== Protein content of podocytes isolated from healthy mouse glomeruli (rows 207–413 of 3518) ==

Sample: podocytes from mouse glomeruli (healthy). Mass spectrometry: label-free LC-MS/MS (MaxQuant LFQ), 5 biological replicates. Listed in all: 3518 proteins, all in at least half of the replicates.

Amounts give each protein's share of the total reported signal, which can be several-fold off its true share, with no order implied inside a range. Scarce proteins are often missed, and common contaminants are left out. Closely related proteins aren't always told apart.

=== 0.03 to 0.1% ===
{"symbol": "Abca9", "accession": "Q8K449", "protein_name": "ATP-binding cassette sub-family A member 9"}
{"symbol": "Acaa2", "accession": "Q8BWT1", "protein_name": "3-ketoacyl-CoA thiolase, mitochondrial"}
{"symbol": "Acadl", "accession": "P51174", "protein_name": "Long-chain specific acyl-CoA dehydrogenase, mitochondrial"}
{"symbol": "Acadm", "accession": "P45952", "protein_name": "Medium-chain specific acyl-CoA dehydrogenase, mitochondrial"}
{"symbol": "Acadvl", "accession": "P50544", "protein_name": "Very long-chain specific acyl-CoA dehydrogenase, mitochondrial"}
{"symbol": "Adam10", "accession": "O35598", "protein_name": "Disintegrin and metalloproteinase domain-containing protein 10"}
{"symbol": "Aif1l", "accession": "Q9EQX4", "protein_name": "Allograft inflammatory factor 1-like"}
{"symbol": "Akr1a1", "accession": "Q9JII6", "protein_name": "Aldo-keto reductase family 1 member A1"}
{"symbol": "Alad", "accession": "P10518", "protein_name": "Delta-aminolevulinic acid dehydratase"}
{"symbol": "Alb", "accession": "P07724", "protein_name": "Albumin"}
{"symbol": "Aldh2", "accession": "P47738", "protein_name": "Aldehyde dehydrogenase, mitochondrial"}
{"symbol": "Anxa6", "accession": "F8WIT2", "protein_name": "Annexin"}
{"symbol": "Ap2a1", "accession": "P17426", "protein_name": "AP-2 complex subunit alpha-1"}
{"symbol": "Apmap", "accession": "Q9D7N9", "protein_name": "Adipocyte plasma membrane-associated protein"}
{"symbol": "Arf1/Arf3", "accession": "P84078", "protein_name": "ADP-ribosylation factor 1"}
{"symbol": "Arhgap1", "accession": "Q5FWK3", "protein_name": "Rho GTPase-activating protein 1"}
{"symbol": "Arhgdia", "accession": "Q99PT1", "protein_name": "Rho GDP-dissociation inhibitor 1"}
{"symbol": "Arpc1b", "accession": "Q9WV32", "protein_name": "Actin-related protein 2/3 complex subunit 1B"}
{"symbol": "Arpc4", "accession": "P59999", "protein_name": "Actin-related protein 2/3 complex subunit 4"}
{"symbol": "Arrb1", "accession": "Q8BWG8", "protein_name": "Beta-arrestin-1"}
{"symbol": "Atp1b3", "accession": "P97370", "protein_name": "Sodium/potassium-transporting ATPase subunit beta-3"}
{"symbol": "Atp2b1", "accession": "G5E829", "protein_name": "Plasma membrane calcium-transporting ATPase 1"}
{"symbol": "Atp5f1c", "accession": "Q91VR2", "protein_name": "ATP synthase F(1) complex subunit gamma, mitochondrial"}
{"symbol": "Atp5pb", "accession": "Q9CQQ7", "protein_name": "ATP synthase peripheral stalk subunit b, mitochondrial"}
{"symbol": "Atp5po", "accession": "Q9DB20", "protein_name": "ATP synthase peripheral stalk subunit OSCP, mitochondrial"}
{"symbol": "Bcam", "accession": "Q9R069", "protein_name": "Basal cell adhesion molecule"}
{"symbol": "Cald1", "accession": "Q8VCQ8", "protein_name": "Caldesmon 1"}
{"symbol": "Calm1", "accession": "Q3UKW2", "protein_name": "Calmodulin"}
{"symbol": "Cand1", "accession": "Q6ZQ38", "protein_name": "Cullin-associated NEDD8-dissociated protein 1"}
{"symbol": "Capn2", "accession": "O08529", "protein_name": "Calpain-2 catalytic subunit"}
{"symbol": "Cat", "accession": "P24270", "protein_name": "Catalase"}
{"symbol": "Cd2ap", "accession": "Q9JLQ0", "protein_name": "CD2-associated protein"}
{"symbol": "Cdc42", "accession": "P60766", "protein_name": "Cell division control protein 42 homolog"}
{"symbol": "Copa", "accession": "Q8CIE6", "protein_name": "Coatomer subunit alpha"}
{"symbol": "Copb1", "accession": "Q9JIF7", "protein_name": "Coatomer subunit beta"}
{"symbol": "Copb2", "accession": "O55029", "protein_name": "Coatomer subunit beta'"}
{"symbol": "Cotl1", "accession": "Q9CQI6", "protein_name": "Coactosin-like protein"}
{"symbol": "Cttn", "accession": "Q60598", "protein_name": "Src substrate cortactin"}
{"symbol": "Daam2", "accession": "Q80U19", "protein_name": "Disheveled-associated activator of morphogenesis 2"}
{"symbol": "Dag1", "accession": "Q62165", "protein_name": "Dystroglycan 1"}
{"symbol": "Ddn", "accession": "Q80TS7", "protein_name": "Dendrin"}
{"symbol": "Ddost", "accession": "O54734", "protein_name": "Dolichyl-diphosphooligosaccharide--protein glycosyltransferase 48 kDa subunit"}
{"symbol": "Ddx1", "accession": "Q91VR5", "protein_name": "ATP-dependent RNA helicase DDX1"}
{"symbol": "Ddx39b", "accession": "Q9Z1N5", "protein_name": "Spliceosome RNA helicase Ddx39b"}
{"symbol": "Ddx3x/D1Pas1", "accession": "Q62167", "protein_name": "ATP-dependent RNA helicase DDX3X"}
{"symbol": "Des", "accession": "P31001", "protein_name": "Desmin"}
{"symbol": "Dlat", "accession": "Q8BMF4", "protein_name": "Dihydrolipoyllysine-residue acetyltransferase component of pyruvate dehydrogenase complex, mitochondrial"}
{"symbol": "Dld", "accession": "O08749", "protein_name": "Dihydrolipoyl dehydrogenase, mitochondrial"}
{"symbol": "Dlst", "accession": "Q9D2G2", "protein_name": "Dihydrolipoyllysine-residue succinyltransferase component of 2-oxoglutarate dehydrogenase complex, mitochondrial"}
{"symbol": "Dnm2", "accession": "G3X9G4", "protein_name": "Dynamin-2"}
{"symbol": "Dock4", "accession": "P59764", "protein_name": "Dedicator of cytokinesis protein 4"}
{"symbol": "Dock5", "accession": "B2RY04", "protein_name": "Dedicator of cytokinesis protein 5"}
{"symbol": "Dstn", "accession": "Q9R0P5", "protein_name": "Destrin"}
{"symbol": "Dynll2", "accession": "Q9D0M5", "protein_name": "Dynein light chain 2, cytoplasmic"}
{"symbol": "Eef1g", "accession": "Q9D8N0", "protein_name": "Elongation factor 1-gamma"}
{"symbol": "Efhd2", "accession": "Q9D8Y0", "protein_name": "EF-hand domain-containing protein D2"}
{"symbol": "Ehd3", "accession": "Q9QXY6", "protein_name": "EH domain-containing protein 3"}
{"symbol": "Ehd4", "accession": "Q9EQP2", "protein_name": "EH domain-containing protein 4"}
{"symbol": "Eif3a", "accession": "P23116", "protein_name": "Eukaryotic translation initiation factor 3 subunit A"}
{"symbol": "Eif4a3", "accession": "Q91VC3", "protein_name": "Eukaryotic initiation factor 4A-III"}
{"symbol": "Eif5a/Eif5a2", "accession": "P63242", "protein_name": "Eukaryotic translation initiation factor 5A-1"}
{"symbol": "Eml2", "accession": "Q7TNG5", "protein_name": "Echinoderm microtubule-associated protein-like 2"}
{"symbol": "Eprs1", "accession": "Q8CGC7", "protein_name": "Bifunctional glutamate/proline--tRNA ligase"}
{"symbol": "Erlin2", "accession": "Q8BFZ9", "protein_name": "Erlin-2"}
{"symbol": "Erp44", "accession": "Q9D1Q6", "protein_name": "Endoplasmic reticulum resident protein 44"}
{"symbol": "Esyt1", "accession": "Q3U7R1", "protein_name": "Extended synaptotagmin-1"}
{"symbol": "Etfa", "accession": "Q99LC5", "protein_name": "Electron transfer flavoprotein subunit alpha, mitochondrial"}
{"symbol": "Etfb", "accession": "Q9DCW4", "protein_name": "Electron transfer flavoprotein subunit beta"}
{"symbol": "Etfdh", "accession": "Q921G7", "protein_name": "Electron transfer flavoprotein-ubiquinone oxidoreductase, mitochondrial"}
{"symbol": "Fh", "accession": "P97807", "protein_name": "Fumarate hydratase, mitochondrial"}
{"symbol": "Flnb", "accession": "Q80X90", "protein_name": "Filamin-B"}
{"symbol": "Flot1", "accession": "O08917", "protein_name": "Flotillin-1"}
{"symbol": "Flot2", "accession": "Q60634", "protein_name": "Flotillin-2"}
{"symbol": "Ftl1", "accession": "P29391", "protein_name": "Ferritin light chain 1"}
{"symbol": "Gdi2", "accession": "Q61598", "protein_name": "Rab GDP dissociation inhibitor beta"}
{"symbol": "Glg1", "accession": "Q61543", "protein_name": "Golgi apparatus protein 1"}
{"symbol": "Glo1", "accession": "Q9CPU0", "protein_name": "Lactoylglutathione lyase"}
{"symbol": "Gnb1", "accession": "P62874", "protein_name": "Guanine nucleotide-binding protein G(I)/G(S)/G(T) subunit beta-1"}
{"symbol": "Golim4", "accession": "Q8BXA1", "protein_name": "Golgi integral membrane protein 4"}
{"symbol": "Gpd2", "accession": "Q64521", "protein_name": "Glycerol-3-phosphate dehydrogenase, mitochondrial"}
{"symbol": "Gstm1", "accession": "P10649", "protein_name": "Glutathione S-transferase Mu 1"}
{"symbol": "Gstp1/Gstp2", "accession": "P19157", "protein_name": "Glutathione S-transferase P 1"}
{"symbol": "H1-5", "accession": "P43276", "protein_name": "Histone H1.5"}
{"symbol": "H2az2/H2az1", "accession": "Q3THW5", "protein_name": "Histone H2A.V"}
{"symbol": "Hba", "accession": "P01942", "protein_name": "Hemoglobin subunit alpha"}
{"symbol": "Hip1", "accession": "Q8VD75", "protein_name": "Huntingtin-interacting protein 1"}
{"symbol": "Hk1", "accession": "P17710", "protein_name": "Hexokinase-1"}
{"symbol": "Hnrnpa0", "accession": "Q9CX86", "protein_name": "Heterogeneous nuclear ribonucleoprotein A0"}
{"symbol": "Hnrnpa1", "accession": "P49312", "protein_name": "Heterogeneous nuclear ribonucleoprotein A1"}
{"symbol": "Hnrnpd", "accession": "Q60668", "protein_name": "Heterogeneous nuclear ribonucleoprotein D0"}
{"symbol": "Hnrnpf", "accession": "Q9Z2X1", "protein_name": "Heterogeneous nuclear ribonucleoprotein F"}
{"symbol": "Hnrnph1", "accession": "O35737", "protein_name": "Heterogeneous nuclear ribonucleoprotein H"}
{"symbol": "Hnrnpm", "accession": "Q9D0E1", "protein_name": "Heterogeneous nuclear ribonucleoprotein M"}
{"symbol": "Hsp90aa1", "accession": "P07901", "protein_name": "Heat shock protein HSP 90-alpha"}
{"symbol": "Hspa4", "accession": "Q61316", "protein_name": "Heat shock 70 kDa protein 4"}
{"symbol": "Ilf3", "accession": "Q9Z1X4", "protein_name": "Interleukin enhancer-binding factor 3"}
{"symbol": "Itgav", "accession": "P43406", "protein_name": "Integrin alpha-V"}
{"symbol": "Kif5b", "accession": "Q61768", "protein_name": "Kinesin-1 heavy chain"}
{"symbol": "Lasp1", "accession": "Q61792", "protein_name": "LIM and SH3 domain protein 1"}
{"symbol": "Ldha", "accession": "P06151", "protein_name": "L-lactate dehydrogenase A chain"}
{"symbol": "Ldhb", "accession": "P16125", "protein_name": "L-lactate dehydrogenase B chain"}
{"symbol": "Lims1", "accession": "Q99JW4", "protein_name": "LIM and senescent cell antigen-like-containing domain protein 1"}
{"symbol": "Lman1", "accession": "Q9D0F3", "protein_name": "Protein ERGIC-53"}
{"symbol": "Lta4h", "accession": "P24527", "protein_name": "Leukotriene A-4 hydrolase"}
{"symbol": "Mapt", "accession": "A2A5Y6", "protein_name": "Microtubule-associated protein"}
{"symbol": "Mb", "accession": "P04247", "protein_name": "Myoglobin"}
{"symbol": "Mertk", "accession": "Q60805", "protein_name": "Tyrosine-protein kinase Mer"}
{"symbol": "Myh14", "accession": "Q6URW6", "protein_name": "Myosin-14"}
{"symbol": "Myo18a", "accession": "Q9JMH9", "protein_name": "Unconventional myosin-XVIIIa"}
{"symbol": "Nampt", "accession": "Q99KQ4", "protein_name": "Nicotinamide phosphoribosyltransferase"}
{"symbol": "Ndufs1", "accession": "Q91VD9", "protein_name": "NADH-ubiquinone oxidoreductase 75 kDa subunit, mitochondrial"}
{"symbol": "Nebl", "accession": "Q9DC07", "protein_name": "LIM zinc-binding domain-containing Nebulette"}
{"symbol": "Nherf1", "accession": "P70441", "protein_name": "Na(+)/H(+) exchange regulatory cofactor NHE-RF1"}
{"symbol": "Nid1", "accession": "P10493", "protein_name": "Nidogen-1"}
{"symbol": "Nono", "accession": "Q99K48", "protein_name": "Non-POU domain-containing octamer-binding protein"}
{"symbol": "Npm1", "accession": "Q61937", "protein_name": "Nucleophosmin"}
{"symbol": "Numa1", "accession": "E9Q7G0", "protein_name": "Nuclear mitotic apparatus protein 1"}
{"symbol": "Oxct1", "accession": "Q9D0K2", "protein_name": "Succinyl-CoA:3-ketoacid coenzyme A transferase 1, mitochondrial"}
{"symbol": "Pabpc1", "accession": "P29341", "protein_name": "Polyadenylate-binding protein 1"}
{"symbol": "Park7", "accession": "Q99LX0", "protein_name": "Parkinson disease protein 7 homolog"}
{"symbol": "Pcbp1", "accession": "P60335", "protein_name": "Poly(rC)-binding protein 1"}
{"symbol": "Pdcd6ip", "accession": "Q9WU78", "protein_name": "Programmed cell death 6-interacting protein"}
{"symbol": "Pdha1", "accession": "P35486", "protein_name": "Pyruvate dehydrogenase E1 component subunit alpha, somatic form, mitochondrial"}
{"symbol": "Pdhb", "accession": "Q9D051", "protein_name": "Pyruvate dehydrogenase E1 component subunit beta, mitochondrial"}
{"symbol": "Pdlim2", "accession": "Q8R1G6", "protein_name": "PDZ and LIM domain protein 2"}
{"symbol": "Pdlim5", "accession": "Q8CI51", "protein_name": "PDZ and LIM domain protein 5"}
{"symbol": "Pfn1", "accession": "P62962", "protein_name": "Profilin-1"}
{"symbol": "Pgam1", "accession": "Q9DBJ1", "protein_name": "Phosphoglycerate mutase 1"}
{"symbol": "Phb2", "accession": "O35129", "protein_name": "Prohibitin-2"}
{"symbol": "Plxnb2", "accession": "B2RXS4", "protein_name": "Plexin-B2"}
{"symbol": "Ppib", "accession": "P24369", "protein_name": "Peptidyl-prolyl cis-trans isomerase B"}
{"symbol": "Ppp1ca", "accession": "P62137", "protein_name": "Serine/threonine-protein phosphatase PP1-alpha catalytic subunit"}
{"symbol": "Ppp2r1a", "accession": "Q76MZ3", "protein_name": "Serine/threonine-protein phosphatase 2A 65 kDa regulatory subunit A alpha isoform"}
{"symbol": "Prdx3", "accession": "P20108", "protein_name": "Thioredoxin-dependent peroxide reductase, mitochondrial"}
{"symbol": "Prdx6", "accession": "O08709", "protein_name": "Peroxiredoxin-6"}
{"symbol": "Prkcsh", "accession": "O08795", "protein_name": "Glucosidase 2 subunit beta"}
{"symbol": "Prpf8", "accession": "Q99PV0", "protein_name": "Pre-mRNA-processing-splicing factor 8"}
{"symbol": "Ptbp1", "accession": "P17225", "protein_name": "Polypyrimidine tract-binding protein 1"}
{"symbol": "Ptpro", "accession": "E9Q612", "protein_name": "Receptor-type tyrosine-protein phosphatase O"}
{"symbol": "Pura", "accession": "P42669", "protein_name": "Transcriptional activator protein Pur-alpha"}
{"symbol": "Rab10", "accession": "P61027", "protein_name": "Ras-related protein Rab-10"}
{"symbol": "Rab14", "accession": "Q91V41", "protein_name": "Ras-related protein Rab-14"}
{"symbol": "Rab5c", "accession": "P35278", "protein_name": "Ras-related protein Rab-5C"}
{"symbol": "Rab7a", "accession": "P51150", "protein_name": "Ras-related protein Rab-7a"}
{"symbol": "Rac1/Rac3", "accession": "P63001", "protein_name": "Ras-related C3 botulinum toxin substrate 1"}
{"symbol": "Rack1", "accession": "P68040", "protein_name": "Small ribosomal subunit protein RACK1"}
{"symbol": "Ran/Rasl2-9", "accession": "P62827", "protein_name": "GTP-binding nuclear protein Ran"}
{"symbol": "Rdh16f1", "accession": "E9Q9P8", "protein_name": "RDH16 family member 1"}
{"symbol": "Rdx", "accession": "P26043", "protein_name": "Radixin"}
{"symbol": "Rpl10a", "accession": "P53026", "protein_name": "Large ribosomal subunit protein uL1"}
{"symbol": "Rpl11", "accession": "Q9CXW4", "protein_name": "Large ribosomal subunit protein uL5"}
{"symbol": "Rpl12", "accession": "P35979", "protein_name": "Large ribosomal subunit protein uL11"}
{"symbol": "Rpl13", "accession": "P47963", "protein_name": "Large ribosomal subunit protein eL13"}
{"symbol": "Rpl13a", "accession": "P19253", "protein_name": "Large ribosomal subunit protein uL13"}
{"symbol": "Rpl14", "accession": "Q9CR57", "protein_name": "Large ribosomal subunit protein eL14"}
{"symbol": "Rpl15", "accession": "Q9CZM2", "protein_name": "Large ribosomal subunit protein eL15"}
{"symbol": "Rpl17", "accession": "Q9CPR4", "protein_name": "Large ribosomal subunit protein uL22"}
{"symbol": "Rpl18", "accession": "P35980", "protein_name": "Large ribosomal subunit protein eL18"}
{"symbol": "Rpl18a", "accession": "P62717", "protein_name": "Large ribosomal subunit protein eL20"}
{"symbol": "Rpl23a", "accession": "P62751", "protein_name": "Large ribosomal subunit protein uL23"}
{"symbol": "Rpl27", "accession": "P61358", "protein_name": "Large ribosomal subunit protein eL27"}
{"symbol": "Rpl3", "accession": "P27659", "protein_name": "Large ribosomal subunit protein uL3"}
{"symbol": "Rpl5", "accession": "P47962", "protein_name": "Large ribosomal subunit protein uL18"}
{"symbol": "Rpl8", "accession": "P62918", "protein_name": "Large ribosomal subunit protein uL2"}
{"symbol": "Rpl9", "accession": "P51410", "protein_name": "Large ribosomal subunit protein uL6"}
{"symbol": "Rps11", "accession": "P62281", "protein_name": "Small ribosomal subunit protein uS17"}
{"symbol": "Rps14", "accession": "P62264", "protein_name": "Small ribosomal subunit protein uS11"}
{"symbol": "Rps16", "accession": "P14131", "protein_name": "Small ribosomal subunit protein uS9"}
{"symbol": "Rps18", "accession": "P62270", "protein_name": "Small ribosomal subunit protein uS13"}
{"symbol": "Rps2", "accession": "P25444", "protein_name": "Small ribosomal subunit protein uS5"}
{"symbol": "Rps3a", "accession": "P97351", "protein_name": "Small ribosomal subunit protein eS1"}
{"symbol": "Rps4x", "accession": "P62702", "protein_name": "Small ribosomal subunit protein eS4"}
{"symbol": "Rps5", "accession": "P97461", "protein_name": "Small ribosomal subunit protein uS7"}
{"symbol": "Rps8", "accession": "P62242", "protein_name": "Small ribosomal subunit protein eS8"}
{"symbol": "Rps9", "accession": "Q6ZWN5", "protein_name": "Small ribosomal subunit protein uS4"}
{"symbol": "Rras", "accession": "P10833", "protein_name": "Ras-related protein R-Ras"}
{"symbol": "Rrbp1", "accession": "Q99PL5", "protein_name": "Ribosome-binding protein 1"}
{"symbol": "Rsu1", "accession": "Q01730", "protein_name": "Ras suppressor protein 1"}
{"symbol": "Rtcb", "accession": "Q99LF4", "protein_name": "RNA-splicing ligase RtcB homolog"}
{"symbol": "Rtn3", "accession": "Q9ES97", "protein_name": "Reticulon-3"}
{"symbol": "Sacm1l", "accession": "Q9EP69", "protein_name": "Phosphatidylinositol-3-phosphatase SAC1"}
{"symbol": "Septin7", "accession": "E9Q1G8", "protein_name": "Septin"}
{"symbol": "Serpinb6", "accession": "Q60854", "protein_name": "Serpin B6"}
{"symbol": "Slc25a5", "accession": "P51881", "protein_name": "ADP/ATP translocase 2"}
{"symbol": "Smc1a", "accession": "Q9CU62", "protein_name": "Structural maintenance of chromosomes protein 1A"}
{"symbol": "Smc3", "accession": "Q9CW03", "protein_name": "Structural maintenance of chromosomes protein 3"}
{"symbol": "Snrnp200", "accession": "Q6P4T2", "protein_name": "U5 small nuclear ribonucleoprotein 200 kDa helicase"}
{"symbol": "Sod1", "accession": "P08228", "protein_name": "Superoxide dismutase [Cu-Zn]"}
{"symbol": "Srsf1", "accession": "Q6PDM2", "protein_name": "Serine/arginine-rich splicing factor 1"}
{"symbol": "Ssb", "accession": "P32067", "protein_name": "Lupus La protein homolog"}
{"symbol": "Sucla2", "accession": "Q9Z2I9", "protein_name": "Succinate--CoA ligase [ADP-forming] subunit beta, mitochondrial"}
{"symbol": "Suclg1", "accession": "Q9WUM5", "protein_name": "Succinate--CoA ligase [ADP/GDP-forming] subunit alpha, mitochondrial"}
{"symbol": "Sun2", "accession": "Q8BJS4", "protein_name": "SUN domain-containing protein 2"}
{"symbol": "Tln2", "accession": "Q71LX4", "protein_name": "Talin-2"}
{"symbol": "Tmed10", "accession": "Q9D1D4", "protein_name": "Transmembrane emp24 domain-containing protein 10"}
{"symbol": "Top2b", "accession": "Q64511", "protein_name": "DNA topoisomerase 2-beta"}
{"symbol": "Tpm1", "accession": "F8WID5", "protein_name": "Tropomyosin 1, alpha"}
{"symbol": "Tuba1b", "accession": "P05213", "protein_name": "Tubulin alpha-1B chain"}
{"symbol": "Tufm", "accession": "Q8BFR5", "protein_name": "Elongation factor Tu, mitochondrial"}
{"symbol": "Uggt1", "accession": "Q6P5E4", "protein_name": "UDP-glucose:glycoprotein glucosyltransferase 1"}
{"symbol": "Vdac3", "accession": "Q60931", "protein_name": "Non-selective voltage-gated ion channel VDAC3"}
{"symbol": "Vps35", "accession": "Q9EQH3", "protein_name": "Vacuolar protein sorting-associated protein 35"}
{"symbol": "Vwa5a", "accession": "Q99KC8", "protein_name": "von Willebrand factor A domain-containing protein 5A"}
{"symbol": "Vwa8", "accession": "Q8CC88", "protein_name": "von Willebrand factor A domain-containing protein 8"}
{"symbol": "Wdr1", "accession": "O88342", "protein_name": "WD repeat-containing protein 1"}
{"symbol": "Ywhag", "accession": "P61982", "protein_name": "14-3-3 protein gamma"}
{"symbol": "Ywhah", "accession": "P68510", "protein_name": "14-3-3 protein eta"}